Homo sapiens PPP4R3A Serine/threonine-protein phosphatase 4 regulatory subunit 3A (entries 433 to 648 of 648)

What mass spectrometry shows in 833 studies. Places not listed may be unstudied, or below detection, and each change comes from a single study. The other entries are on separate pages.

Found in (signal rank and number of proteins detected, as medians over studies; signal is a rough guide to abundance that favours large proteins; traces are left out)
* osteoblasts — rank 3400 of 7100 (1 study)
* breast tumor — rank 2800 of 4900 (3 studies, 2600 to 3400)
* colon mucosa — rank 2700 of 4600 (2 studies, 2700 to 2800)
* lung — rank 3500 of 7300 (4 studies, 2000 to 4800)
* activated CD4+ T cells — rank 2400 of 3400 (1 study)
* U251 cells — rank 3300 of 6600 (2 studies, 3200 to 3400)
* low-grade serous ovarian carcinoma cell lines — rank 3000 of 5500 (1 study)
* stem cell-derived cardiomyocyte aggregates — rank 2600 of 4000 (1 study)
* intermediate monocytes — rank 2600 of 4100 (1 study)
* colon cancer cells — rank 3200 of 6100 (1 study)
* AC16 cells — rank 3300 of 6500 (2 studies)
* ovarian carcinoma — rank 2800 of 4400 (1 study)
* pericytes — rank 3300 of 6500 (1 study)
* ERα-CALUX cells — rank 2900 of 4700 (1 study)
* Panc-1 cells — rank 3400 of 6600 (5 studies, 2100 to 3900)
* JHOC-5 cells — rank 3400 of 6900 (2 studies, 3100 to 3800)
* midbrain organoids — rank 3300 of 6300 (1 study)
* esophagus — rank 3200 of 5900 (2 studies, 3100 to 3300)
* HFFF2 cells (Homo sapiens with Human betaherpesvirus 5) — rank 3400 of 6800 (1 study)
* colon goblet cells — rank 3400 of 6800 (1 study)
* blood neutrophils — rank 3000 of 5000 (1 study)
* monocyte-derived mature dendritic cells (Homo sapiens with Human alphaherpesvirus 2) — rank 2600 of 3900 (1 study)
* umbilical vein endothelial cells — rank 3300 of 5900 (3 studies, 2700 to 3300)
* mesenchymal stem cells — rank 3500 of 6900 (2 studies, 3500 to 3600)
* dermal lymphatic endothelial cells — rank 2900 of 4600 (1 study)
* A1847 cells — rank 2800 of 4400 (1 study)
* KGN cells — rank 2800 of 4100 (1 study)
* RH36 cells — rank 2800 of 4300 (1 study)
* OV81.2 cells — rank 3700 of 7200 (1 study)
* EGI-1 cells — rank 3300 of 5800 (1 study)
* luminal progenitor cells — rank 3300 of 5800 (1 study)
* Huh7 xenograft tumor (Homo sapiens with Mus musculus) — rank 2900 of 4400 (1 study)
* myotubes — rank 3000 of 4800 (1 study)
* iPSC-derived myoblasts — rank 3300 of 5700 (1 study)
* breast — rank 3600 of 6600 (2 studies, 2400 to 4700)
* jejunal enterocytes — rank 3500 of 6200 (1 study)
* HepAD38 cells — rank 2900 of 4400 (1 study)
* SK-N-BE(2)-C cells — rank 3000 of 4700 (1 study)
* high-grade glioma — rank 3000 of 4600 (1 study)
* MEG-01 cells — rank 3800 of 7400 (1 study)
* metastatic pancreatic ductal adenocarcinoma tumor — rank 3700 of 7000 (1 study)
* anterior lens capsule — rank 3300 of 5500 (1 study)
* iPSC-derived cardioids — rank 3000 of 4600 (1 study)
* NCI-H23 cells — rank 3300 of 5400 (2 studies, 1400 to 5200)
* cultured adipocytes — rank 3500 of 6000 (1 study)
* liver metastasis — rank 3800 of 7000 (1 study)
* pericytes (Homo sapiens with Human immunodeficiency virus 1 with Severe acute respiratory syndrome coronavirus 2) — rank 3700 of 6500 (1 study)
* prostate cancer organoids — rank 3800 of 7100 (1 study)
* NCI-H1975 cells — rank 3400 of 5500 (2 studies, 2000 to 4700)
* HMy2.C1R cells — rank 4000 of 7700 (1 study)
* pericytes (Homo sapiens with Severe acute respiratory syndrome coronavirus 2) — rank 3700 of 6500 (1 study)
* microglia — rank 3900 of 7200 (1 study)
* pancreatic stroma — rank 3300 of 5300 (1 study)
* intestinal organoid monolayers (Homo sapiens with microbial community) — rank 3600 of 6300 (1 study)
* bronchial epithelial cells (Homo sapiens with Severe acute respiratory syndrome coronavirus 2) — rank 3400 of 5400 (1 study)
* iPSC-derived astrocytes — rank 3800 of 6800 (3 studies, 2700 to 4200)
* brain microvascular endothelial cells — rank 3300 of 5100 (4 studies, 2900 to 4400)
* Huh1 cells — rank 3600 of 5900 (2 studies, 2100 to 5000)
* ES-2 cells — rank 3200 of 4800 (1 study)
* iPSC-derived midbrain dopaminergic neurons — rank 3800 of 6800 (2 studies, 3300 to 4400)
* HFFF2 cells — rank 3800 of 6700 (1 study)
* dermal fibroblasts — rank 3700 of 6200 (4 studies, 3300 to 4800)
* HEK293T cells (Homo sapiens with Severe acute respiratory syndrome coronavirus 2) — rank 3400 of 5200 (1 study)
* tonsil — rank 3400 of 5000 (1 study)
* H4 cells — rank 3400 of 5100 (1 study)
* OVSAHO cells — rank 3400 of 5000 (1 study)
* colon — rank 3600 of 5600 (2 studies, 2700 to 4400)
* jejunal enteroids — rank 3900 of 6700 (1 study)
* monocyte-derived macrophages — rank 3700 of 5800 (3 studies, 3300 to 4300)
* bronchial epithelial cells — rank 3600 of 5500 (1 study)
* vertebra bone marrow — rank 3600 of 5400 (1 study)
* KURAMOCHI cells — rank 3500 of 5100 (1 study)
* prefrontal cortex — rank 4600 of 8500 (1 study)
* pancreatic islets — rank 4100 of 6900 (1 study)
* QBI-293 cells — rank 4200 of 7000 (1 study)
* bronchial epithelial cells (Homo sapiens with Severe acute respiratory syndrome-related coronavirus) — rank 3700 of 5400 (1 study)
* skin organoid epidermis — rank 4200 of 7100 (1 study)
* synovial membrane — rank 4200 of 7000 (1 study)
* Huh7 cells (Homo sapiens with MERS coronavirus) — rank 4200 of 6900 (1 study)
* aortic smooth muscle cells — rank 3700 of 5300 (1 study)
* A549-ACE2 cells (Homo sapiens with Severe acute respiratory syndrome-related coronavirus) — rank 3800 of 5700 (1 study)
* SCaBER cells — rank 3800 of 5400 (1 study)
* mesangial cells — rank 4300 of 6800 (1 study)
* hepatic stellate cells — rank 4200 of 6400 (1 study)
* jejunal mucosa — rank 4200 of 6400 (1 study)
* aortic endothelial cells — rank 5000 of 8600 (1 study)
* brain endothelial cells — rank 4900 of 8500 (1 study)
* lung endothelial cells — rank 5000 of 8500 (1 study)
* liver endothelial cells — rank 5100 of 8400 (1 study)
* exocrine pancreas — rank 4500 of 6700 (1 study)
* left ventricle — rank 4500 of 6700 (2 studies, 4200 to 4900)
* cardiac endothelial cells — rank 5100 of 8400 (1 study)
* kidney endothelial cells — rank 5200 of 8500 (1 study)
* blood outgrowth endothelial cells — rank 5200 of 8300 (1 study)

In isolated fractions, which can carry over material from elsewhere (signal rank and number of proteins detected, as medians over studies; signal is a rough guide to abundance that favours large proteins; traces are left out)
* JEG-3 cells, extracellular vesicles — rank 62 of 1600 (1 study)
* JEG-3 cells, extracellular vesicles (Homo sapiens with Zika virus) — rank 260 of 1600 (1 study)
* HEK293 cells, cytosol — rank 780 of 3500 (1 study)
* Jurkat cells, extracellular vesicles — rank 870 of 3600 (1 study)
* fibroblasts, nucleus — rank 1400 of 6600 (1 study)
* naive pluripotent stem cells, chromatin — rank 1400 of 5600 (1 study)
* HEK293T cells, microsomes — rank 1500 of 6400 (1 study)
* fibroblasts, nucleus (Homo sapiens with Murine respirovirus) — rank 1500 of 6600 (1 study)

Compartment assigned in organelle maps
* nucleus — NCI-H1568 cells, NCI-H1975 cells, NCI-H2009 cells, NCI-H727 cells, liver, SGBS adipocytes, SGBS preadipocytes, iNeurons
* cytosol — U2OS cells, HEK293 cells, CFBE41o- cells, A549 cells

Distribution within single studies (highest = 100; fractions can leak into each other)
* embryoid bodies 100, induced pluripotent stem cells 90, foreskin fibroblasts 56
* KG-1a cells 100, MM6 cells 72, SET-2 cells 64, NB4 cells 64, down to SKM-1 cells 40
* RPMI-7951 cells 100, A375 cells 89, G-361 cells 63, SK-MEL-3 cells 57, down to SK-MEL-1 cells 34
* MCF7 cells 100, NCI-H2030 cells 61, Jurkat cells 53, LPS141 cells 51, down to NCI-H1975 cells 17
* HPAC cells 100, MIA PaCa-2 cells 93, SW1990 cells 87, Panc 10.05 cells 66, down to PANC-1 cells 54
* CaOV3 cells 100, NIH:OVCAR-3 cells 73, IGROV1 cells 68, A2780 cells 64, down to OVSAHO cells 31
* fractions of neural stem cells: cytosol 100, whole 84, nucleus 31

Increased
* neoplastic parenchyma vs histologically healthy acinar parenchyma [microdissected parenchymal regions of pancreas from pancreatic ductal adenocarcinoma patients]: 2-fold (n=9)
* indisulam (24 h) vs DMSO [human HCT116 cells]: 1.8-fold (n=6)
* heat shock followed by recovery vs control [crude chromatin fraction of human HEK293 cells]: 1.7-fold (n=3)
* HNF4A DNA-binding domain deletion vs wild type, at day 9 [hepatic progenitor cells (day 9 of differentiation) derived from human embryonic stem cells]: 2.2-fold (n=4)
* HCMV infection (72 h) vs mock, in wild-type cells [human HFF-1 foreskin fibroblasts]: 1.5-fold (n=4)
* day 10 vs day 0 of neuronal differentiation [H9 human embryonic stem cells differentiating into induced neurons by NGN2 induction]: 1.4-fold (n=2)
* day 12 vs day 0 of neuronal differentiation [H9 human embryonic stem cells differentiating into induced neurons by NGN2 induction]: 1.4-fold (n=2)
* iPSC 201B7 vs parental dermal fibroblasts [human induced pluripotent stem cells 201B7 vs human dermal fibroblasts HDF1388 in culture]: 2.6-fold (n=3)
* HSV-1 (MOI 1, 5 days) vs mock infection [human iPSC-derived (KOLF2.1J) neurons differentiated for 21 days]: 1.7-fold (n=3)
* ATP6V1E1 knockdown vs non-targeting control [lysosomes isolated by Lyso-IP from human K562 CRISPRi cells (total lysosomal extract)]: 1.5-fold (n=3)
* differentiation day 3 (72 h) vs proliferating myoblasts (day -1) [immortalized human KM155C25 skeletal muscle satellite cells]: 1.4-fold (n=3)
* differentiation day 4 (96 h) vs proliferating myoblasts (day -1) [immortalized human KM155C25 skeletal muscle satellite cells]: 1.4-fold (n=3)
* hepatocellular carcinoma tumor vs adjacent non-tumor tissue [liver tissue from patients with hepatocellular carcinoma]: 2.1-fold (n=124)
* large cell neuroendocrine carcinoma vs adenocarcinoma [early-stage non-small cell lung cancer tumours]: 1.4-fold (n=10)
* 100 nM crenolanib vs DMSO control [extracellular vesicles secreted by human MOLM-14 acute myeloid leukemia cells]: 1.7-fold (n=3)
* 10 nM crenolanib plus 50 nM HPI-1 vs DMSO control [extracellular vesicles secreted by human MOLM-14 acute myeloid leukemia cells]: 1.5-fold (n=3)
* 5 uM brequinar (7 days) vs DMSO [human PaTu-8902 pancreatic cancer cells]: 1.4-fold (n=3)
* STAU1 knockdown vs control [human RD embryonal rhabdomyosarcoma cells]: 1.6-fold (n=3)
* Pladienolide B (1.5 nM, 48 h) vs untreated [human SW620 colorectal adenocarcinoma cells]: 1.4-fold (n=3)

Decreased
* cortical organoids (IDMA medium) vs undifferentiated iPSCs [10-week cortical organoids differentiated from human induced pluripotent stem cells vs human induced pluripotent stem cells (UCLiOO017-A-1 line)]: 2.7-fold (n=3)
* cortical organoids (BrainPhys medium) vs undifferentiated iPSCs [10-week cortical organoids differentiated from human induced pluripotent stem cells vs human induced pluripotent stem cells (UCLiOO017-A-1 line)]: 3.5-fold (n=3)
* 120 days of differentiation vs undifferentiated stem cells [human neocortex-derived neuroepithelial stem cell cultures]: 1.8-fold (n=2)
* gefitinib-resistant HCC827/GR vs parental HCC827 [human HCC827 lung adenocarcinoma cells]: 1.6-fold (n=3)
* cPDS vs untreated [human HEK293T cells]: 1.7-fold (n=5)
* Torin2 (24 h) vs DMSO [human HMC3 microglial cells]: 2.2-fold (n=3)
* day 7 vs day 0 of differentiation [human imBMEP-A immortalized bone marrow erythroid progenitor cells]: 1.8-fold (n=8)
* 9 days of differentiation vs undifferentiated iPSCs [human iPSC-derived NGN2-induced glial-free excitatory neurons (igNeurons) differentiated from iPSCs]: 2-fold (n=3)
* day 40 neurons vs undifferentiated iPSCs [human iPSC-derived NGN2-induced glial-free excitatory neurons (igNeurons) differentiated from iPSCs]: 5.3-fold (n=3)
* day 14 of neuronal induction vs undifferentiated iPSCs [human iPSC-derived cells carrying doxycycline-inducible NGN2, cultured feeder-free]: 1.7-fold (n=3)
* day 10 of neuronal differentiation vs undifferentiated iPSCs [human KOLF2.1J iPSCs differentiated into neurons in culture]: 1.5-fold (n=5)
* day 14 of neuronal differentiation vs undifferentiated iPSCs [human KOLF2.1J iPSCs differentiated into neurons in culture]: 2-fold (n=5)
* day 21 of neuronal differentiation vs undifferentiated iPSCs [human KOLF2.1J iPSCs differentiated into neurons in culture]: 2.4-fold (n=5)
* day 28 of neuronal differentiation vs undifferentiated iPSCs [human KOLF2.1J iPSCs differentiated into neurons in culture]: 2.7-fold (n=5)
* day 5 vs day 0 of doxycycline-induced NGN3 differentiation [human NGN3-inducible iPSC-derived neurons (NGN3m line) differentiated in culture]: 2.1-fold (n=3)
* day 5 vs day 3 of doxycycline-induced NGN3 differentiation [human NGN3-inducible iPSC-derived neurons (NGN3m line) differentiated in culture]: 2.3-fold (n=3)
* day 13 of differentiation vs day 0 iPSCs [human Ff-I01 iPSCs differentiated into hepatocyte-like cells in 2D culture]: 1.5-fold (n=3)
* STARD7 shRNA knockdown vs control shRNA [human MCF7 breast cancer cells]: 1.8-fold (n=3)
* palbociclib (7 days) vs DMSO, in serum-containing medium [human MDA-MB-231 breast cancer cells]: 1.9-fold (n=2)
* palbociclib (7 days) vs DMSO, serum-free medium for the last 24 h [human MDA-MB-231 breast cancer cells]: 1.7-fold (n=3)
* day 8 vs day 0 of neuronal induction, 2D culture [human ReNcell neural stem cells differentiated into neurons]: 1.4-fold (n=2)
* day 18 vs day 0 of neuronal induction, 2D culture [human ReNcell neural stem cells differentiated into neurons]: 1.4-fold (n=2)
* palbociclib 6 days vs 2 days [human RPE1 cells arrested in G1 with palbociclib]: 1.4-fold (n=3)
* enlarged cells vs contact-inhibited cells, both in palbociclib for 6 days [human RPE1 cells arrested in G1 with palbociclib]: 1.3-fold (n=3)
* retinoic acid in 10% FBS for 6 days vs undifferentiated [human SH-SY5Y neuroblastoma cells]: 1.6-fold (n=3)
* SW620 vs SW480 cells [human SW620 colorectal adenocarcinoma cells vs human SW480 colorectal adenocarcinoma cells]: 1.3-fold (n=3)
* H2O2 (60 min) vs untreated [chromatin fraction of human U2OS cells]: 2.5-fold (n=4)
* aging vs control [human WI-38 fibroblast cells]: 1.8-fold

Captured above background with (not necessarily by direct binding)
* anti-PP4C vs IgG, control shRNA [immunoprecipitates from human 59M ovarian cancer cells]: quantified only in ctrl PP4C IP (n=3)
* BirA*-TLK2 pull-down vs BirA* alone [streptavidin pull-downs of biotinylated proteins from human AD-293 cells transiently expressing BirA* fusions, grown with biotin]: 3.3-fold (n=9)
* V5-CT45 pull-down vs V5 alone [anti-V5 pull-downs from human COV318 ovarian cancer cells]: 13000-fold (n=3)
* BirA*-FTO pull-down vs NLS-BirA* [streptavidin BioID pull-downs from human HEK293 T-REx Flp-In cells]: 2.2-fold (n=4)
* METTL3-BirA* (C-terminal) pull-down vs BirA* alone [streptavidin BioID pull-downs from human HEK293 T-REx Flp-In cells]: 2.3-fold (n=4)
* METTL3-BirA* (C-terminal) pull-down vs NLS-BirA* [streptavidin BioID pull-downs from human HEK293 T-REx Flp-In cells]: 2.1-fold (n=4)
* BirA*-METTL3 (N-terminal) pull-down vs BirA* alone [streptavidin BioID pull-downs from human HEK293 T-REx Flp-In cells]: 2.3-fold (n=4)
* BirA*-METTL3 (N-terminal) pull-down vs NLS-BirA* [streptavidin BioID pull-downs from human HEK293 T-REx Flp-In cells]: 2.2-fold (n=4)
* SH-SZT2 pull-down (starved) vs SH-GFP pull-down [anti-Strep pull-downs from human HEK293 Flp-In T-REx cells inducibly expressing SH-tagged bait]: 7.7-fold (n=6)
* EYA4-APEX vs cytosolic APEX [APEX proximity-labelling streptavidin pull-downs from human HEK293 cells expressing mu-opioid receptor]: 5.5-fold (n=3)
* BirA*Flag-tLT330 pull-down vs BirA*Flag alone [streptavidin pull-downs from human HEK293 cells]: 4.6-fold (n=3)
* tLT330-BirA*Flag pull-down vs BirA*Flag alone [streptavidin pull-downs from human HEK293 cells]: 5.4-fold (n=3)
* H1.2 pull-down vs empty beads [Strep-Tactin pull-downs from human HEK293T cell lysate]: quantified only in H1.2 (n=3)
* APEX2-lamin A fusion vs free APEX2 [streptavidin pull-downs of biotinylated proteins from live human HEK293T cells expressing APEX2 constructs]: 3.7-fold (n=4)
* TRIM24 pull-down vs IgG [RIME pull-downs from human MCF-7 cells]: quantified only in MCF-7 TRIM24 (n=4)
* IRF9-TurboID vs TurboID-GFP, both with IFN-α2 for 120 min [streptavidin pull-downs of biotinylated proteins from human MRC-5/hTERT lung fibroblasts expressing TurboID fusions]: 13-fold (n=3)
* FLAG-CT45 pull-down vs FLAG alone [anti-FLAG pull-downs from human OVCAR5 cells]: 430-fold (n=3)
* V5-CT45 pull-down vs V5 alone [anti-V5 pull-downs from human OVCAR5 ovarian cancer cells]: 6000-fold (n=3)
* PPP4R3A-Venus vs Venus alone, V5 control cells, untreated [affinity purifications from human OVCAR5 cells]: quantified only in V5 R3A (n=3)
* PPP4R3A-Venus vs Venus alone, V5-CT45 cells, untreated [affinity purifications from human OVCAR5 cells]: quantified only in CT45 R3A (n=3)
* TurboID-TAp53β pull-down vs TurboID alone [streptavidin pull-downs from human U2OS Flp-In T-REx cells expressing TurboID fusions, induced with tetracycline for 24 h]: quantified only in TAp53β (n=3)
* TurboID-Δ40p53α pull-down vs TurboID alone [streptavidin pull-downs from human U2OS Flp-In T-REx cells expressing TurboID fusions, induced with tetracycline for 24 h]: quantified only in Δ40p53α (n=3)
* SUMO2/3 pull-down vs IgG control pull-down, vehicle-treated [RIME chromatin pull-downs from human VCaP cells]: 16-fold (n=3)

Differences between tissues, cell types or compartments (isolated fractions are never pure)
* fibroblasts vs iPSCs [Homo sapiens]: 1.6-fold lower (n=3)
* foreskin fibroblasts vs H9 embryonic stem cells [Homo sapiens]: 1.7-fold lower (n=3)
* foreskin fibroblasts vs HS980 embryonic stem cells [Homo sapiens]: 1.6-fold lower (n=3)
* nuclear fraction vs cytoplasmic fraction [Homo sapiens HEK293F cells]: 1.6-fold higher (n=4)
* microsomes vs cell lysate [human HEK293T cells expressing cleavable epitope-tagged REEP5]: 1.6-fold lower (n=3)
* microsomes vs cell lysate [human HEK293T cells expressing cleavable epitope-tagged SEC61b]: 1.7-fold lower (n=3)
* HT-29 cells vs iPSCs [Homo sapiens]: 1.5-fold lower (n=3)
* Huh-7 Lunet hepatoma cells vs HEK293 cells [Homo sapiens]: 2.2-fold lower (n=4)
* neurites vs somata, wild-type ZNF804A [Homo sapiens iPSC-derived cortical neurons]: 1.8-fold lower (n=5)
* KURAMOCHI vs NIHOVCAR3 cells [Homo sapiens]: 2.4-fold lower (n=6)
* KURAMOCHI vs CAOV3 cells [Homo sapiens]: 3.3-fold lower (n=6)
* CD44-negative GLAST-negative oligodendrocyte-like cells vs CD44-positive GLAST-positive astrocyte-like cells [sorted cells of the IDH1-mutant astrocytoma-derived line LGG275 after growth factor withdrawal]: 1.8-fold higher (n=3)
* nucleus vs whole cell input [human neural stem cells]: 2.6-fold lower (n=4)
* nucleus vs cytosol [human neural stem cells]: 3.3-fold lower (n=4)

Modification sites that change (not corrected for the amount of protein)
* K412 acetylation (Q6IN85): MS-275 (3 µM, 24 h) vs untreated [human HAP1 cells]: 1.3-fold lower (n=3)
* K655 acetylation (Q6IN85): MS-275 (3 µM, 24 h) vs untreated [human HAP1 cells]: 1.6-fold lower (n=3)
* S117 phosphorylation (Q6IN85): LB-100 (4 µM, 12 h) vs untreated [human SW-480 colorectal adenocarcinoma cells]: 1.5-fold lower (n=4)
* S698 phosphorylation (Q6IN85): MRTX1257 (72 h) vs DMSO [human SW837 colorectal cancer cells]: 1.8-fold lower (n=4)
* S737 phosphorylation (Q6IN85): Salmonella infection (30 min) vs uninfected [human HCT116 cells]: 1.5-fold higher (n=3)
* S741 phosphorylation (Q6IN85): 10% serum (10 min) vs untreated [human DLD-1 cells]: 5.7-fold lower (n=4)
* S741 phosphorylation (Q6IN85): activation for 6 h vs unstimulated [human Jurkat T cells]: 3.3-fold higher (n=3)
* S741 phosphorylation (Q6IN85): MRTX1257 (24 h) vs DMSO [human MIA PaCa-2 pancreatic cancer cells]: 2.1-fold higher (n=4)
* S741 phosphorylation (Q6IN85): soluble Siglec-9 glycopolypeptide vs vehicle, both with LPS for 5 min [CMAS knockout THP-1 macrophages stimulated with LPS]: 1.5-fold lower (n=3)
* S741 phosphorylation (Q6IN85): lipid-tethered Siglec-9 glycopolypeptide vs vehicle, both with LPS for 5 min [CMAS knockout THP-1 macrophages stimulated with LPS]: 1.3-fold lower (n=3)
* S771 phosphorylation (Q6IN85): 10% serum (10 min) vs untreated [human cardiac myocytes (HCM) in culture]: 20-fold lower (n=4)
* S771 phosphorylation (Q6IN85): 10% serum (10 min) vs untreated [human MIA PaCa-2 cells]: 84-fold higher (n=4)
* S771 phosphorylation (Q6IN85): cisplatin for 24 h vs untreated, V5 control cells [human OVCAR5 ovarian cancer cells]: 3-fold higher (n=4)
* S771 phosphorylation (Q6IN85): cisplatin for 24 h vs untreated, V5-CT45 cells [human OVCAR5 ovarian cancer cells]: 2.8-fold higher (n=4)
* S771 phosphorylation (Q6IN85): DYRK1B-SFB overexpression (doxycycline, 36 h) vs DYRK1B control line [human RPE1 epithelial cells]: 1.4-fold lower (n=2)
* S771 phosphorylation (Q6IN85): LB-100 (4 µM, 12 h) vs untreated [human SW-480 colorectal adenocarcinoma cells]: 2.2-fold lower (n=4)
* S777 phosphorylation (Q6IN85): orthochromatic stage vs polychromatophilic stage [FACS-sorted erythroid cells from in vitro differentiation of human CD34+ hematopoietic stem and progenitor cells]: 2-fold lower (n=4)
* S777 phosphorylation (Q6IN85): SCF (30 min) vs untreated [human skin-derived mast cells cultured from skin]: 3.8-fold lower (n=3)
* S777 phosphorylation (Q6IN85): SCF (30 min) vs untreated [human skin-derived mast cells cultured from foreskin tissue]: 3.8-fold lower (n=3)
* S777 phosphorylation (Q6IN85): LB-100 (4 µM, 12 h) vs untreated [human SW-480 colorectal adenocarcinoma cells]: 2.8-fold lower (n=4)
* S780 phosphorylation (Q6IN85): 30 min anti-IgM stimulation vs unstimulated, both with DMSO solvent [human BL-2 Burkitt lymphoma cells]: 2.1-fold lower (n=2)